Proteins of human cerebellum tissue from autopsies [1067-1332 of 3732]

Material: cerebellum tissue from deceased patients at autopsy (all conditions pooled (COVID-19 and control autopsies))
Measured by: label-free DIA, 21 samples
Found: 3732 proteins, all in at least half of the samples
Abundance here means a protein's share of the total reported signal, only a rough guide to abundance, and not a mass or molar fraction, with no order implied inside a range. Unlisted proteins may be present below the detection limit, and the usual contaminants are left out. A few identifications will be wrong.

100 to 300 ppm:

| symbol | protein name |
| --- | --- |
| ABI1 | Abl interactor 1 |
| ANK3 | Ankyrin-3 |
| ARRB1 | Beta-arrestin-1 |
| BCLAF1 | Bcl-2-associated transcription factor 1 |
| CAPNS1 | Calpain small subunit 1 |
| CBLN1 | Cerebellin-1 |
| COL4A2 | Collagen alpha-2(IV) chain |
| COPS3 | COP9 signalosome complex subunit 3 |
| DTD1 | D-aminoacyl-tRNA deacylase 1 |
| FAM98B | Protein FAM98B |
| FLNA | Filamin-A |
| GNL1 | Guanine nucleotide-binding protein-like 1 |
| GRIA2 | Glutamate receptor 2 |
| HMGN1 | Non-histone chromosomal protein HMG-14 |
| HUWE1 | E3 ubiquitin-protein ligase HUWE1 |
| HYOU1 | Hypoxia up-regulated protein 1 |
| IDH1 | Isocitrate dehydrogenase [NADP] cytoplasmic |
| IQSEC1 | IQ motif and SEC7 domain-containing protein 1 |
| KIF2A | Kinesin-like protein KIF2A |
| LGALSL | Galectin-related protein |
| LRRC59 | Leucine-rich repeat-containing protein 59 |
| ME1 | NADP-dependent malic enzyme |
| MGST3 | Glutathione S-transferase 3, mitochondrial |
| MPC1 | Mitochondrial pyruvate carrier 1 |
| NDUFA7 | NADH dehydrogenase [ubiquinone] 1 alpha subcomplex subunit 7 |
| NDUFV2 | NADH dehydrogenase [ubiquinone] flavoprotein 2, mitochondrial |
| PALM | Paralemmin-1 |
| PMVK | Phosphomevalonate kinase |
| PSAP | Prosaposin |
| PTGES2 | Prostaglandin E synthase 2 |
| RALB | Ras-related protein Ral-B |
| RAP2A | Ras-related protein Rap-2a |
| RPL36 | Large ribosomal subunit protein eL36 |
| RPL5 | Large ribosomal subunit protein uL18 |
| RPS5 | Small ribosomal subunit protein uS7 |
| SCGN | Secretagogin |
| SERPING1 | Plasma protease C1 inhibitor |
| SLC8A1 | Sodium/calcium exchanger 1 |
| TIPRL | TIP41-like protein |
| TMPO | Lamina-associated polypeptide 2, isoform alpha |
| U2AF2 | Splicing factor U2AF 65 kDa subunit |

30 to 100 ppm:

| symbol | name |
| --- | --- |
| AAK1 | AP2-associated protein kinase 1 |
| ACAD8 | Isobutyryl-CoA dehydrogenase, mitochondrial |
| ACADVL | Very long-chain specific acyl-CoA dehydrogenase, mitochondrial |
| AGK | Acylglycerol kinase, mitochondrial |
| AGO2 | Protein argonaute-2 |
| AGO3/AGO2/AGO1 | Protein argonaute-3 |
| AHCYL2 | Adenosylhomocysteinase 3 |
| AK3 | GTP:AMP phosphotransferase AK3, mitochondrial |
| AKR1A1 | Aldo-keto reductase family 1 member A1 |
| AMPD2 | AMP deaminase 2 |
| AP3D1 | AP-3 complex subunit delta-1 |
| AP3M2 | AP-3 complex subunit mu-2 |
| APEH | Acylamino-acid-releasing enzyme |
| APRT | Adenine phosphoribosyltransferase |
| ARF6 | ADP-ribosylation factor 6 |
| ARHGAP26 | Rho GTPase-activating protein 26 |
| ARHGEF7 | Rho guanine nucleotide exchange factor 7 |
| ATP8A1 | Phospholipid-transporting ATPase IA |
| BDH1 | D-beta-hydroxybutyrate dehydrogenase, mitochondrial |
| CACNA2D2 | Voltage-dependent calcium channel subunit alpha-2/delta-2 |
| CALD1 | Caldesmon |
| CAMKK2 | Calcium/calmodulin-dependent protein kinase kinase 2 |
| CAP2 | Adenylyl cyclase-associated protein 2 |
| CAPZA1 | F-actin-capping protein subunit alpha-1 |
| CARS1 | Cysteine--tRNA ligase, cytoplasmic |
| CD200 | OX-2 membrane glycoprotein |
| CELF1 | CUGBP Elav-like family member 1 |
| CENPV | Centromere protein V |
| CHGB | Secretogranin-1 |
| CKAP5 | Cytoskeleton-associated protein 5 |
| CLIC4 | Chloride intracellular channel protein 4 |
| CNTFR | Ciliary neurotrophic factor receptor subunit alpha |
| CNTN2 | Contactin-2 |
| CNTNAP2 | Contactin-associated protein-like 2 |
| COL6A1 | Collagen alpha-1(VI) chain |
| COL6A3 | Collagen alpha-3(VI) chain |
| COPA | Coatomer subunit alpha |
| COPS6 | COP9 signalosome complex subunit 6 |
| COX7A2L | Cytochrome c oxidase subunit 7A2-like, mitochondrial |
| CPE | Carboxypeptidase E |
| CRYZ | Quinone oxidoreductase |
| CSDE1 | Cold shock domain-containing protein E1 |
| CTTN | Src substrate cortactin |
| CUL3 | Cullin-3 |
| CUL4B | Cullin-4B |
| CYB5R1 | NADH-cytochrome b5 reductase 1 |
| CYRIB | CYFIP-related Rac1 interactor B |
| DBN1 | Drebrin |
| DCTN1 | Dynactin subunit 1 |
| DDX17 | Probable ATP-dependent RNA helicase DDX17 |
| DDX3X | ATP-dependent RNA helicase DDX3X |
| DGLUCY | D-glutamate cyclase, mitochondrial |
| DIP2C | Disco-interacting protein 2 homolog C |
| DIRAS1 | GTP-binding protein Di-Ras1 |
| DLGAP1 | Disks large-associated protein 1 |
| DNAJB6 | DnaJ homolog subfamily B member 6 |
| DNAJC8 | DnaJ homolog subfamily C member 8 |
| DYNC1I1 | Cytoplasmic dynein 1 intermediate chain 1 |
| EFR3B | Protein EFR3 homolog B |
| EIF3J | Eukaryotic translation initiation factor 3 subunit J |
| EIF5 | Eukaryotic translation initiation factor 5 |
| ENDOD1 | Endonuclease domain-containing 1 protein |
| EPB41 | Protein 4.1 |
| EPRS1 | Bifunctional glutamate/proline--tRNA ligase |
| ERGIC1 | Endoplasmic reticulum-Golgi intermediate compartment protein 1 |
| ERH | Enhancer of rudimentary homolog |
| ERLIN1/ERLIN2 | Erlin-1 |
| FAH | Fumarylacetoacetase |
| FARSB | Phenylalanine--tRNA ligase beta subunit |
| FAT2 | Protocadherin Fat 2 |
| FBL | rRNA 2'-O-methyltransferase fibrillarin |
| FIS1 | Mitochondrial fission 1 protein |
| FKBP2 | Peptidyl-prolyl cis-trans isomerase FKBP2 |
| FN3KRP | Ketosamine-3-kinase |
| G3BP2 | Ras GTPase-activating protein-binding protein 2 |
| GABARAPL2 | Gamma-aminobutyric acid receptor-associated protein-like 2 |
| GABBR2 | Gamma-aminobutyric acid type B receptor subunit 2 |
| GALK1 | Galactokinase |
| GCLC | Glutamate--cysteine ligase catalytic subunit |
| GDPD1 | Lysophospholipase D GDPD1 |
| GGCT | Gamma-glutamylcyclotransferase |
| GHITM | Growth hormone-inducible transmembrane protein |
| GMPS | GMP synthase [glutamine-hydrolyzing] |
| GNA13 | Guanine nucleotide-binding protein subunit alpha-13 |
| GNB5 | Guanine nucleotide-binding protein subunit beta-5 |
| GNG2 | Guanine nucleotide-binding protein G(I)/G(S)/G(O) subunit gamma-2 |
| GNG4 | Guanine nucleotide-binding protein G(I)/G(S)/G(O) subunit gamma-4 |
| GPR158 | Metabotropic glycine receptor |
| GRM2 | Metabotropic glutamate receptor 2 |
| GRPEL1 | GrpE protein homolog 1, mitochondrial |
| HIBADH | 3-hydroxyisobutyrate dehydrogenase, mitochondrial |
| HNMT | Histamine N-methyltransferase |
| HPX | Hemopexin |
| HSDL2 | Hydroxysteroid dehydrogenase-like protein 2 |
| IPO7 | Importin-7 |
| ITSN1 | Intersectin-1 |
| KARS1 | Lysine--tRNA ligase |
| KCNAB2 | Voltage-gated potassium channel subunit beta-2 |
| KIF21A | Kinesin-like protein KIF21A |
| KIF5C | Kinesin heavy chain isoform 5C |
| LAMC1 | Laminin subunit gamma-1 |
| LANCL2 | LanC-like protein 2 |
| LAP3 | Cytosol aminopeptidase |
| LMAN1 | Protein ERGIC-53 |
| LRP1 | Prolow-density lipoprotein receptor-related protein 1 |
| LRPPRC | Leucine-rich PPR motif-containing protein, mitochondrial |
| LRRC47 | Leucine-rich repeat-containing protein 47 |
| LSM2 | U6 snRNA-associated Sm-like protein LSm2 |
| LUC7L/LUC7L2 | Putative RNA-binding protein Luc7-like 1 |
| LUC7L2 | Putative RNA-binding protein Luc7-like 2 |
| MADD | MAP kinase-activating death domain protein |
| MAGOH/MAGOHB | Protein mago nashi homolog |
| MAT2A | S-adenosylmethionine synthase isoform type-2 |
| MBLAC2 | Acyl-coenzyme A thioesterase MBLAC2 |
| MFN2 | Mitofusin-2 |
| MICAL3 | [F-actin]-monooxygenase MICAL3 |
| MPZ | Myelin protein P0 |
| MT-CO3 | Cytochrome c oxidase subunit 3 |
| MTCL3 | Microtubule cross-linking factor 3 |
| MTHFD1 | C-1-tetrahydrofolate synthase, cytoplasmic |
| MYL6 | Myosin light polypeptide 6 |
| MYL9 | Myosin regulatory light polypeptide 9 |
| NADK2 | NAD kinase 2, mitochondrial |
| NCKIPSD | NCK-interacting protein with SH3 domain |
| NCLN | BOS complex subunit NCLN |
| NDUFB8 | NADH dehydrogenase [ubiquinone] 1 beta subcomplex subunit 8, mitochondrial |
| NDUFS8 | NADH dehydrogenase [ubiquinone] iron-sulfur protein 8, mitochondrial |
| NRXN2 | Neurexin-2 |
| OGA | Protein O-GlcNAcase |
| PACS1 | Phosphofurin acidic cluster sorting protein 1 |
| PADI2 | Protein-arginine deiminase type-2 |
| PARP1 | Poly [ADP-ribose] polymerase 1 |
| PDCD6IP | Programmed cell death 6-interacting protein |
| PDE1A | Dual specificity calcium/calmodulin-dependent 3',5'-cyclic nucleotide phosphodiesterase 1A |
| PDIA4 | Protein disulfide-isomerase A4 |
| PGM2 | Phosphopentomutase |
| PGP | Glycerol-3-phosphate phosphatase |
| PICALM | Phosphatidylinositol-binding clathrin assembly protein |
| PIP4K2B | Phosphatidylinositol 5-phosphate 4-kinase type-2 beta |
| PLD3 | 5'-3' exonuclease PLD3 |
| PPA2 | Inorganic pyrophosphatase 2, mitochondrial |
| PPIF | Peptidyl-prolyl cis-trans isomerase F, mitochondrial |
| PPM1B | Protein phosphatase 1B |
| PPME1 | Protein phosphatase methylesterase 1 |
| PPP5C | Serine/threonine-protein phosphatase 5 |
| PREP | Prolyl endopeptidase |
| PREPL | Prolyl endopeptidase-like |
| PRKAR2A | cAMP-dependent protein kinase type II-alpha regulatory subunit |
| PRKAR2B | cAMP-dependent protein kinase type II-beta regulatory subunit |
| PRKCSH | Glucosidase 2 subunit beta |
| PRMT5 | Protein arginine N-methyltransferase 5 |
| PRXL2A | Peroxiredoxin-like 2A |
| PSMB7 | Proteasome subunit beta type-7 |
| PSMC4 | 26S proteasome regulatory subunit 6B |
| PSMC5 | 26S proteasome regulatory subunit 8 |
| PUF60 | Poly(U)-binding-splicing factor PUF60 |
| RABL6 | Rab-like protein 6 |
| RALY | RNA-binding protein Raly |
| RANBP1 | Ran-specific GTPase-activating protein |
| RAP1BL/RAP1B | Ras-related protein Rap-1b-like protein |
| RBM39 | RNA-binding protein 39 |
| RDH11 | Retinol dehydrogenase 11 |
| RDX | Radixin |
| RMDN3 | Regulator of microtubule dynamics protein 3 |
| RNH1 | Ribonuclease inhibitor |
| RPL15 | Large ribosomal subunit protein eL15 |
| RPL18A | Large ribosomal subunit protein eL20 |
| RPL36A/RPL36AL | Large ribosomal subunit protein eL42 |
| RPN2 | Dolichyl-diphosphooligosaccharide--protein glycosyltransferase subunit 2 |
| RPSA | Small ribosomal subunit protein uS2 |
| RTRAF | RNA transcription, translation and transport factor protein |
| S100A13 | Protein S100-A13 |
| SAR1B | Small COPII coat GTPase SAR1B |
| SBF1 | Myotubularin-related protein 5 |
| SCD5 | Stearoyl-CoA desaturase 5 |
| SF3B3 | Splicing factor 3B subunit 3 |
| SLC14A1 | Urea transporter 1 |
| SLC1A4 | Neutral amino acid transporter A |
| SLC25A25 | Mitochondrial adenyl nucleotide antiporter SLC25A25 |
| SLC25A6 | ADP/ATP translocase 3 |
| SLC44A1 | Choline transporter-like protein 1 |
| SLC4A1 | Band 3 anion transport protein |
| SNRNP200 | U5 small nuclear ribonucleoprotein 200 kDa helicase |
| SNRPE | Small nuclear ribonucleoprotein E |
| SNX2 | Sorting nexin-2 |
| SNX27 | Sorting nexin-27 |
| SPTB | Spectrin beta chain, erythrocytic |
| SRCIN1 | SRC kinase signaling inhibitor 1 |
| SRGAP2 | SLIT-ROBO Rho GTPase-activating protein 2 |
| SRP68 | Signal recognition particle subunit SRP68 |
| SRP9 | Signal recognition particle 9 kDa protein |
| STMN1 | Stathmin |
| STRAP | Serine-threonine kinase receptor-associated protein |
| STXBP5 | Syntaxin-binding protein 5 |
| SUPT5H | Transcription elongation factor SPT5 |
| SVIP | Small VCP/p97-interacting protein |
| SYPL1 | Synaptophysin-like protein 1 |
| TAGLN2 | Transgelin-2 |
| TBC1D24 | TBC1 domain family member 24 |
| TCEAL6 | Transcription elongation factor A protein-like 6 |
| TGM2 | Protein-glutamine gamma-glutamyltransferase 2 |
| TLN2 | Talin-2 |
| TMEM160 | Transmembrane protein 160 |
| TMEM245 | Transmembrane protein 245 |
| TMEM266 | Transmembrane protein 266 |
| TMX1 | Thioredoxin-related transmembrane protein 1 |
| TMX3 | Protein disulfide-isomerase TMX3 |
| TOM1L2 | TOM1-like protein 2 |
| TPM2/TPM4 | Tropomyosin beta chain |
| TPT1 | Translationally-controlled tumor protein |
| TST | Thiosulfate sulfurtransferase |
| TXNL1 | Thioredoxin-like protein 1 |
| TXNRD1 | Thioredoxin reductase 1, cytoplasmic |
| UBA2 | SUMO-activating enzyme subunit 2 |
| UBE2L3 | Ubiquitin-conjugating enzyme E2 L3 |
| UQCR10 | Cytochrome b-c1 complex subunit 9 |
| USO1 | General vesicular transport factor p115 |
| USP7 | Ubiquitin carboxyl-terminal hydrolase 7 |
| VCL | Vinculin |
| VPS26B | Vacuolar protein sorting-associated protein 26B |
| WARS1 | Tryptophan--tRNA ligase, cytoplasmic |
| WDR37 | WD repeat-containing protein 37 |
| YARS1 | Tyrosine--tRNA ligase, cytoplasmic |
| YES1 | Tyrosine-protein kinase Yes |
| ZRANB2 | Zinc finger Ran-binding domain-containing protein 2 |